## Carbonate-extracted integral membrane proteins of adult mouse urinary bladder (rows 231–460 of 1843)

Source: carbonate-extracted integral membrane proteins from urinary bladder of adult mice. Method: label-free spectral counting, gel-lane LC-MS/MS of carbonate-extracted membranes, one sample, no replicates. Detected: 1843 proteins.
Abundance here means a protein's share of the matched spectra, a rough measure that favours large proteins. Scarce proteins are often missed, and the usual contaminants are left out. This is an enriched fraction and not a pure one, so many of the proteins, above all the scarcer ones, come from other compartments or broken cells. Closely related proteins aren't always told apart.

Calr – Calreticulin; 0.098%
Wdr1 – WD repeat-containing protein 1; 0.098%
Hsd17b12 – Very-long-chain 3-oxoacyl-CoA reductase; 0.098%
Aldh6a1 – Methylmalonate-semialdehyde/malonate-semialdehyde dehydrogenase [acylating], mitochondrial; 0.098%
Ctnnb1 – Catenin beta-1; 0.098%
Maob – Amine oxidase [flavin-containing] B; 0.098%
Tf – Serotransferrin; 0.098%
Sbp – Prostatic spermine-binding protein; 0.098%
Stt3a – Dolichyl-diphosphooligosaccharide--protein glycosyltransferase subunit STT3A; 0.098%
Upk2 – Uroplakin-2; 0.098%
Atp5pd – ATP synthase peripheral stalk subunit d, mitochondrial; 0.094%
Rras – Ras-related protein R-Ras; 0.094%
Vdac3 – Non-selective voltage-gated ion channel VDAC3; 0.094%
Ctnnd1 – Catenin delta-1; 0.094%
Copa – Coatomer subunit alpha; 0.094%
Gnb2 – Guanine nucleotide-binding protein G(I)/G(S)/G(T) subunit beta-2; 0.094%
Nt5e – 5'-nucleotidase; 0.094%
Slc25a20 – Mitochondrial carnitine/acylcarnitine carrier protein; 0.094%
Gpi – Glucose-6-phosphate isomerase; 0.094%
Aldh3b2 – Aldehyde dehydrogenase family 3 member B2; 0.094%
Got2 – Aspartate aminotransferase, mitochondrial; 0.094%
Cap1 – Adenylyl cyclase-associated protein 1; 0.094%
Fbn1 – Fibrillin-1; 0.094%
Stim1 – Stromal interaction molecule 1; 0.091%
Art3 – Ecto-ADP-ribosyltransferase 3; 0.091%
Macroh2a1 – Core histone macro-H2A.1; 0.091%
Sec61a1 – Protein transport protein Sec61 subunit alpha isoform 1; 0.091%
Ddost – Dolichyl-diphosphooligosaccharide--protein glycosyltransferase 48 kDa subunit; 0.091%
Q62216 – Semenoclotin; 0.091%
Sfxn3 – Sideroflexin-3; 0.088%
Cav1 – Caveolin-1; 0.088%
Slc25a1 – Tricarboxylate transport protein, mitochondrial; 0.088%
Apmap – Adipocyte plasma membrane-associated protein; 0.088%
Eno1 – Alpha-enolase; 0.088%
Dld – Dihydrolipoyl dehydrogenase, mitochondrial; 0.088%
Ppp2r1a – Serine/threonine-protein phosphatase 2A 65 kDa regulatory subunit A alpha isoform; 0.088%
Ehd4 – EH domain-containing protein 4; 0.088%
Faf2 – FAS-associated factor 2; 0.088%
Col6a5 – Collagen alpha-5(VI) chain; 0.088%
Ehd1 – EH domain-containing protein 1; 0.088%
Ugdh – UDP-glucose 6-dehydrogenase; 0.088%
Bcap31 – B-cell receptor-associated protein 31; 0.088%
Rap1b – Ras-related protein Rap-1b; 0.088%
Gnao1 – Guanine nucleotide-binding protein G(o) subunit alpha; 0.084%
Adh1 – Alcohol dehydrogenase 1; 0.084%
Idh2 – Isocitrate dehydrogenase [NADP], mitochondrial; 0.084%
Evpl – Envoplakin; 0.084%
Ap2a2 – AP-2 complex subunit alpha-2; 0.084%
Nlrx1 – NLR family member X1; 0.084%
Ugt2b34 – UDP-glucuronosyltransferase; 0.084%
Esyt2 – Extended synaptotagmin-2; 0.084%
Rhoa – Transforming protein RhoA; 0.084%
Pgap1 – GPI inositol-deacylase; 0.084%
Ndufs3 – NADH dehydrogenase [ubiquinone] iron-sulfur protein 3, mitochondrial; 0.084%
Susd2 – Sushi domain-containing protein 2; 0.084%
Me1 – NADP-dependent malic enzyme; 0.084%
Dlst – Dihydrolipoyllysine-residue succinyltransferase component of 2-oxoglutarate dehydrogenase complex, mitochondrial; 0.084%
Cyp2f2 – Cytochrome P450 2F2; 0.084%
Uggt1 – UDP-glucose:glycoprotein glucosyltransferase 1; 0.084%
Abcc4 – ATP-binding cassette sub-family C member 4; 0.084%
Sntb2 – Beta-2-syntrophin; 0.084%
Mtco2 – Cytochrome c oxidase subunit 2; 0.081%
Acaa1b – 3-ketoacyl-CoA thiolase B, peroxisomal; 0.081%
Stt3b – Dolichyl-diphosphooligosaccharide--protein glycosyltransferase subunit STT3B; 0.081%
Ezr – Ezrin; 0.081%
Scn7a – Sodium channel protein type 7 subunit alpha; 0.081%
Hbb-bs – Beta-globin; 0.081%
Ptgs1 – Prostaglandin G/H synthase 1; 0.081%
Col14a1 – Collagen alpha-1(XIV) chain; 0.081%
Hsd17b2 – Estradiol 17-beta-dehydrogenase 2; 0.081%
Atp5f1c – ATP synthase F(1) complex subunit gamma, mitochondrial; 0.081%
Rab1a – Ras-related protein Rab-1A; 0.081%
Ywhaz – 14-3-3 protein zeta/delta; 0.081%
Rab7a – Ras-related protein Rab-7a; 0.081%
Man2a1 – Alpha-mannosidase 2; 0.081%
Cspg4 – Chondroitin sulfate proteoglycan 4; 0.081%
Dpep1 – Dipeptidase 1; 0.081%
Acsl5 – Long-chain-fatty-acid--CoA ligase 5; 0.081%
Apool – MICOS complex subunit Mic27; 0.081%
Gna11 – Guanine nucleotide-binding protein subunit alpha-11; 0.081%
Rab11b – Ras-related protein Rab-11B; 0.081%
Dpp4 – Dipeptidyl peptidase 4; 0.081%
Chchd3 – MICOS complex subunit Mic19; 0.077%
Actr3 – Actin-related protein 3; 0.077%
Rpl3 – Large ribosomal subunit protein uL3; 0.077%
Akr1b1 – Aldo-keto reductase family 1 member B1; 0.077%
Pde2a – cGMP-dependent 3',5'-cyclic phosphodiesterase; 0.077%
Pgrmc1 – Membrane-associated progesterone receptor component 1; 0.077%
Ncam1 – Neural cell adhesion molecule 1; 0.077%
Ociad1 – OCIA domain-containing protein 1; 0.077%
Sec22b – Vesicle-trafficking protein SEC22b; 0.077%
Sfxn1 – Sideroflexin-1; 0.077%
Cs – Citrate synthase, mitochondrial; 0.077%
Cox5b – Cytochrome c oxidase subunit 5B, mitochondrial; 0.077%
Slc27a4 – Long-chain fatty acid transport protein 4; 0.077%
Ldha – L-lactate dehydrogenase A chain; 0.077%
Rab2a – Ras-related protein Rab-2A; 0.077%
Plin1 – Perilipin-1; 0.077%
Ptgfrn – Prostaglandin F2 receptor negative regulator; 0.077%
Cct4 – T-complex protein 1 subunit delta; 0.074%
Cand1 – Cullin-associated NEDD8-dissociated protein 1; 0.074%
Myh10 – Myosin-10; 0.074%
Mogs – Mannosyl-oligosaccharide glucosidase; 0.074%
Alcam – CD166 antigen; 0.074%
Anxa5 – Annexin A5; 0.074%
Lonp1 – Lon protease homolog, mitochondrial; 0.074%
Rhot1 – Mitochondrial Rho GTPase 1; 0.074%
Slc25a10 – Mitochondrial dicarboxylate carrier; 0.074%
Idh1 – Isocitrate dehydrogenase [NADP] cytoplasmic; 0.074%
Rpl7a – Large ribosomal subunit protein eL8; 0.074%
Ganab – Neutral alpha-glucosidase AB; 0.074%
Lbr – Delta(14)-sterol reductase LBR; 0.074%
Kif5b – Kinesin-1 heavy chain; 0.074%
Upk3b – Uroplakin-3b; 0.074%
Sun2 – SUN domain-containing protein 2; 0.074%
Vps35 – Vacuolar protein sorting-associated protein 35; 0.074%
Itga3 – Integrin alpha-3; 0.074%
Tecr – Very-long-chain enoyl-CoA reductase; 0.074%
Lama2 – Laminin subunit alpha-2; 0.074%
Svil – Supervillin; 0.074%
Utrn – Utrophin; 0.074%
Mdh2 – Malate dehydrogenase, mitochondrial; 0.074%
Gnas – Guanine nucleotide-binding protein G(s) subunit alpha isoforms XLas; 0.074%
Itgb3 – Integrin beta-3; 0.074%
Dcn – Decorin; 0.074%
Fmo1 – Flavin-containing monooxygenase 1; 0.071%
Endod1 – Endonuclease domain-containing 1 protein; 0.071%
Gdi2 – Rab GDP dissociation inhibitor beta; 0.071%
Ap2b1 – AP-2 complex subunit beta; 0.071%
Prdx1 – Peroxiredoxin-1; 0.071%
Col1a2 – Collagen alpha-2(I) chain; 0.071%
Myl12b – Myosin regulatory light chain 12B; 0.071%
Tmpo – Lamina-associated polypeptide 2, isoforms beta/delta/epsilon/gamma; 0.071%
Jph2 – Junctophilin-2; 0.071%
Cct6a – T-complex protein 1 subunit zeta; 0.071%
Abhd16a – Phosphatidylserine lipase ABHD16A; 0.071%
Coro1c – Coronin-1C; 0.071%
Acad9 – Complex I assembly factor ACAD9, mitochondrial; 0.071%
Uqcrb – Cytochrome b-c1 complex subunit 7; 0.071%
Slc12a7 – Solute carrier family 12 member 7; 0.071%
Entpd2 – Ectonucleoside triphosphate diphosphohydrolase 2; 0.071%
Epb41l2 – Band 4.1-like protein 2; 0.071%
Lman2 – Vesicular integral-membrane protein VIP36; 0.067%
Pfkm – ATP-dependent 6-phosphofructokinase, muscle type; 0.067%
Rpl6 – Large ribosomal subunit protein eL6; 0.067%
Atp11a – Phospholipid-transporting ATPase IH; 0.067%
Cpt2 – Carnitine O-palmitoyltransferase 2, mitochondrial; 0.067%
Tpm1 – Tropomyosin alpha-1 chain; 0.067%
Sccpdh – Saccharopine dehydrogenase-like oxidoreductase; 0.067%
Capn1 – Calpain-1 catalytic subunit; 0.067%
Tmed10 – Transmembrane emp24 domain-containing protein 10; 0.067%
Slc3a2 – Amino acid transporter heavy chain SLC3A2; 0.067%
Ppp1r12a – Protein phosphatase 1 regulatory subunit 12A; 0.067%
Abcb7 – Iron-sulfur clusters transporter ABCB7, mitochondrial; 0.067%
Lnpep – Leucyl-cystinyl aminopeptidase; 0.067%
Ppp1cb – Serine/threonine-protein phosphatase PP1-beta catalytic subunit; 0.067%
Lactb – Serine beta-lactamase-like protein LACTB, mitochondrial; 0.067%
Itih5 – Inter-alpha-trypsin inhibitor heavy chain H5; 0.067%
Dtna – Dystrobrevin alpha; 0.067%
Zmpste24 – CAAX prenyl protease 1 homolog; 0.064%
Slc27a1 – Long-chain fatty acid transport protein 1; 0.064%
Hba-a1 – Alpha globin 1; 0.064%
Pgm1 – Phosphoglucomutase-1; 0.064%
Pgd – 6-phosphogluconate dehydrogenase, decarboxylating; 0.064%
Sun1 – SUN domain-containing protein 1; 0.064%
Tcp1 – T-complex protein 1 subunit alpha; 0.064%
Pcca – Propionyl-CoA carboxylase alpha chain, mitochondrial; 0.064%
Mtdh – Protein LYRIC; 0.064%
Mrc2 – C-type mannose receptor 2; 0.064%
Pdia4 – Protein disulfide-isomerase A4; 0.064%
Hspa12b – Heat shock 70 kDa protein 12B; 0.064%
Uchl1 – Ubiquitin carboxyl-terminal hydrolase isozyme L1; 0.064%
Lman1 – Protein ERGIC-53; 0.064%
Hsd17b4 – Peroxisomal multifunctional enzyme type 2; 0.064%
Pdha1 – Pyruvate dehydrogenase E1 component subunit alpha, somatic form, mitochondrial; 0.064%
Rab27b – Ras-related protein Rab-27B; 0.064%
Rpl13 – Large ribosomal subunit protein eL13; 0.064%
Hmox2 – Heme oxygenase 2; 0.064%
Ces1d – Carboxylesterase 1D; 0.064%
Emd – Emerin; 0.064%
Pdhb – Pyruvate dehydrogenase E1 component subunit beta, mitochondrial; 0.064%
Col1a1 – Collagen alpha-1(I) chain; 0.064%
Pon2 – Serum paraoxonase/arylesterase 2; 0.064%
Entpd1 – Ectonucleoside triphosphate diphosphohydrolase 1; 0.064%
Dysf – Dysferlin; 0.064%
Decr1 – 2,4-dienoyl-CoA reductase [(3E)-enoyl-CoA-producing], mitochondrial; 0.064%
Rpl10 – Large ribosomal subunit protein uL16; 0.064%
Ldhb – L-lactate dehydrogenase B chain; 0.064%
Mtnd4 – NADH-ubiquinone oxidoreductase chain 4; 0.061%
Cyp20a1 – Cytochrome P450 20A1; 0.061%
Golim4 – Golgi integral membrane protein 4; 0.061%
Ccdc47 – PAT complex subunit CCDC47; 0.061%
Ndufa12 – NADH dehydrogenase [ubiquinone] 1 alpha subcomplex subunit 12; 0.061%
Scarb2 – Lysosome membrane protein 2; 0.061%
Mvp – Major vault protein; 0.061%
Cyb5b – Cytochrome b5 type B; 0.061%
Cd36 – Platelet glycoprotein 4; 0.061%
Cyp2s1 – Cytochrome P450 2S1; 0.061%
Wfs1 – Wolframin; 0.061%
Ano6 – Anoctamin-6; 0.061%
Stoml2 – Stomatin-like protein 2, mitochondrial; 0.061%
Aldh3a1 – Aldehyde dehydrogenase, dimeric NADP-preferring; 0.061%
Prph – Peripherin; 0.061%
Sucla2 – Succinate--CoA ligase [ADP-forming] subunit beta, mitochondrial; 0.061%
Ncln – BOS complex subunit NCLN; 0.061%
Hp1bp3 – Heterochromatin protein 1-binding protein 3; 0.061%
Pon3 – Serum paraoxonase/lactonase 3; 0.061%
Cox5a – Cytochrome c oxidase subunit 5A, mitochondrial; 0.061%
Gnb1 – Guanine nucleotide-binding protein G(I)/G(S)/G(T) subunit beta-1; 0.061%
Synpo2 – Synaptopodin-2; 0.061%
Tmx3 – Protein disulfide-isomerase TMX3; 0.061%
Hnrnpu – Heterogeneous nuclear ribonucleoprotein U; 0.061%
Tmed9 – Transmembrane emp24 domain-containing protein 9; 0.061%
Uqcrfs1 – Cytochrome b-c1 complex subunit Rieske, mitochondrial; 0.061%
Myh4 – Myosin-4; 0.057%
Acly – ATP-citrate synthase; 0.057%
Agk – Acylglycerol kinase, mitochondrial; 0.057%
Cyp2e1 – Cytochrome P450 2E1; 0.057%
Slc25a13 – Electrogenic aspartate/glutamate antiporter SLC25A13, mitochondrial; 0.057%
Tm9sf3 – Transmembrane 9 superfamily member 3; 0.057%
Galnt2 – Polypeptide N-acetylgalactosaminyltransferase 2; 0.057%
Hspb1 – Heat shock protein beta-1; 0.057%
Tm9sf2 – Transmembrane 9 superfamily member 2; 0.057%
Dsp – Desmoplakin; 0.057%
Mccc1 – Methylcrotonoyl-CoA carboxylase subunit alpha, mitochondrial; 0.057%
Pex14 – Peroxisomal membrane protein PEX14; 0.057%
Rps3 – Small ribosomal subunit protein uS3; 0.057%
Prelp – Prolargin; 0.057%
Lrpprc – Leucine-rich PPR motif-containing protein, mitochondrial; 0.057%
Ociad2 – OCIA domain-containing protein 2; 0.057%